Translationally-controlled tumor protein (TPT1) in Macaca mulatta

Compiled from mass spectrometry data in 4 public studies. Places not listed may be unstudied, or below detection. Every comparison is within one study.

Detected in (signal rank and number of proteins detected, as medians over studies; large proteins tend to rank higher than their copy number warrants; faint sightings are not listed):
• pancreas; no. 270 of 5300 (1 study)
• pituitary gland; no. 620 of 7200 (1 study)
• thymus; no. 660 of 6800 (1 study)
• frontal pole; no. 670 of 6000 (1 study)
• hypothalamus; no. 680 of 6100 (1 study)
• stomach; no. 770 of 6600 (1 study)
• skeletal muscle; no. 430 of 2000 (1 study)
• supramarginal gyrus; no. 750 of 6200 (1 study)
• duodenum; no. 800 of 5900 (1 study)
• entorhinal cortex; no. 370 of 1300 (1 study)
• heart; no. 610 of 3300 (1 study)
• facial skin; no. 640 of 3400 (1 study)
• hippocampus; no. 850 of 5800 (1 study)
• liver; no. 820 of 4900 (1 study)
• primary visual cortex; no. 410 of 1200 (1 study)
• fallopian tube; no. 980 of 6400 (1 study)
• dorsolateral prefrontal cortex; no. 420 of 1100 (1 study)
• femoral vein; no. 760 of 3300 (1 study)
• superior temporal gyrus; no. 1100 of 6000 (1 study)
• spleen; no. 1100 of 6400 (1 study)
• adrenal gland; no. 1200 of 7100 (1 study)
• carotid artery; no. 970 of 4500 (1 study)
• thyroid gland; no. 1100 of 5000 (1 study)
• ileocecum; no. 1200 of 5300 (1 study)
• skin of back; no. 1200 of 5300 (1 study)
• ovary; no. 1100 of 4400 (1 study)
• uterus; no. 1200 of 4800 (1 study)
• cecum; no. 1400 of 6500 (1 study)
• kidney; no. 1400 of 5900 (1 study)
• femoral artery; no. 1100 of 3500 (1 study)
• seminal plasma; no. 860 of 1600 (1 study)
• lung; no. 1900 of 6200 (1 study)
• aortic arch; no. 2600 of 4800 (1 study)

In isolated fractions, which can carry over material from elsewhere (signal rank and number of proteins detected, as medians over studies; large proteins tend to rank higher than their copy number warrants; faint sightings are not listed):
• prefrontal cortex, heat-stable fraction; no. 350 of 1200 (1 study)